## C-type lectin domain family 12 member A (Clec12a) in Mus musculus [Q504P2]

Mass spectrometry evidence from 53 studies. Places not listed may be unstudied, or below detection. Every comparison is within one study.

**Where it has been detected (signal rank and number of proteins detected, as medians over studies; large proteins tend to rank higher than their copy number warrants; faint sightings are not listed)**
* bone marrow neutrophils	#820 of 3700 (4 studies, 470 to 1200)
* Hoxb8-FL cells	#730 of 2600 (1 study)
* blood myeloid cells	#1400 of 6000 (1 study)
* Hoxb8-derived macrophages	#1400 of 5100 (2 studies)
* femur	#1800 of 6200 (1 study)
* pelvis	#1800 of 6100 (1 study)
* forearm bone	#1800 of 6400 (1 study)
* synovial fluid cells	#1300 of 3100 (1 study)
* lung neutrophils	#1500 of 4000 (2 studies, 1200 to 1900)
* hematopoietic progenitor cells	#2000 of 6600 (1 study)
* bone marrow-derived macrophages	#2000 of 6200 (7 studies, 1500 to 3800)
* Hoxb8-derived neutrophils	#1700 of 3900 (1 study)
* RAW264.7 cells	#2100 of 5500 (2 studies, 1400 to 2800)
* calvaria	#2000 of 4600 (1 study)
* lineage-negative bone marrow cells	#2100 of 4000 (1 study)
* bone marrow monocytes	#2300 of 4100 (1 study)
* bone marrow inflammatory monocytes	#3000 of 6700 (1 study)
* splenic red pulp macrophages	#3000 of 6400 (1 study)
* gonadal white adipocytes	#3500 of 7600 (1 study)
* osteoclasts	#2400 of 3500 (1 study)
* liver-recruited macrophages	#3100 of 4600 (1 study)
* blood progenitor cells	#4300 of 8300 (1 study)
* IMG microglial cells	#4300 of 7800 (2 studies, 3700 to 4900)
* liver	#3700 of 5800 (2 studies, 3300 to 4100)
* spinal cord macrophages	#4600 of 8400 (1 study)
* preosteoclasts	#3700 of 5600 (1 study)
* peritoneal macrophages	#4300 of 6800 (1 study)
* J774A.1 cells	#4000 of 5900 (1 study)
* spleen	#4900 of 8300 (3 studies, 4900 to 5800)

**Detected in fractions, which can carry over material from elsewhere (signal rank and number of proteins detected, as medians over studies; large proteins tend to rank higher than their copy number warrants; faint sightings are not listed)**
* M1 myeloid leukemia cells, cell surface	#140 of 800 (1 study)
* bone marrow-derived macrophages, phagosomes	#430 of 2100 (1 study)
* bone marrow, membranes	#1300 of 8500 (1 study)

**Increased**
* splenic CD23+ B cells from mice, purified and stimulated in vitro | TLR9 ligand added vs none, in wild-type B cells stimulated with anti-IgM and anti-CD40 | 2.4-fold (n=4)
* splenic CD23+ B cells from mice, purified and stimulated in vitro | TLR9 ligand added vs none, in Rock1 knockout B cells stimulated with anti-IgM and anti-CD40 | 2.3-fold (n=4)
* neutrophils differentiated from mouse Hoxb8 cells for 4 days vs mouse Hoxb8 cell-derived progenitors, before differentiation | day 4 neutrophils vs day 0 progenitors, control cells | 4.5-fold (n=3)
* immortalized mouse macrophages with CRISPR MARCKS knockout | LPS (6 h) vs untreated, in MARCKS knockout cells | 14-fold (n=3)
* immortalized mouse macrophages with CRISPR MARCKS knockout | LPS (24 h) vs untreated, in MARCKS knockout cells | 28-fold (n=3)
* liver of mice | CDAHFD vs regular chow | 2.1-fold (n=6)
* liver of male C57BL/6 mice | CCl4 vs olive oil control | 1.7-fold (n=3)
* MutuDC dendritic cell line from mouse | bafilomycin A1 vs mock | 1.8-fold (n=3)
* phagosomes isolated from RAW264.7 mouse macrophages | IFN-γ activation vs resting | 3-fold (n=3)
* back skin of adult mice | imiquimod with vehicle gel vs vehicle gel only | quantified only in IMQ + vehicle (n=6)
* murine T cells | hypoxia vs normoxia, wild type | 6.3-fold (n=4)

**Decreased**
* primary B cells from mouse lymph nodes | activated vs naive | quantified only in Naive (n=3)
* cytoplasmic fraction of bone marrow cells from INR leukemic mice co-cultured with bone marrow endothelial cells | Compound 27 Elovl1 inhibitor (5 days) vs vehicle | 1.6-fold (n=3)
* immortalized adult-derived mouse microglial (IMG) cells | interleukin-4 (24 h) vs untreated, in wild type cells | 2.2-fold (n=3)
* immortalized adult-derived mouse microglial (IMG) cells | LPS (24 h) vs untreated, in wild type cells | 1.9-fold (n=3)
* immortalized adult-derived mouse microglial (IMG) cells | interleukin-4 (24 h) vs untreated, in Kdm5b knockout cells | 1.8-fold (n=3)
* immortalized adult-derived mouse microglial (IMG) cells | LPS (24 h) vs untreated, in Kdm5b knockout cells | 1.5-fold (n=3); this study has 2 more such comparisons
* J774.2 mouse macrophage cells | Mycobacterium tuberculosis infection (MOI 5, 24 h) vs uninfected | 2.1-fold (n=3)
* leukemia stem cell-enriched GFP+Kit+ bone marrow cells from mice transplanted with LSK cells transduced with an oncogene | AML1-ETO-driven vs MLL-AF9-driven leukemia | 2.9-fold (n=4)
* liver of male C57BL/6 mice | NPLC0393 vs no NPLC0393, both with CCl4 | 1.5-fold (n=3)
* cell-surface proteins captured from mouse M1 myeloid leukemia cells | MARCH1 overexpression vs control vector | 2.1-fold (n=5)
* macrophages differentiated in culture from mouse Hoxb8 progenitors with M-CSF | LPS (100 ng/ml, 24 h) vs untrained | 1.6-fold (n=4)
* back skin of adult mice | cligosiban vs vehicle gel, both with imiquimod | 2.6-fold (n=6)
* subcutaneous white adipose tissue of male C57BL/6J mice | cold (5 °C) vs thermoneutral (30 °C), 3 weeks | 1.6-fold (n=5)

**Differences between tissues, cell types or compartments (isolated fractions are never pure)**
* Mus musculus | pDC vs cDC1 | 2.3-fold higher (n=4)
* Mus musculus | pDC vs cDC2 | 2.6-fold higher (n=4)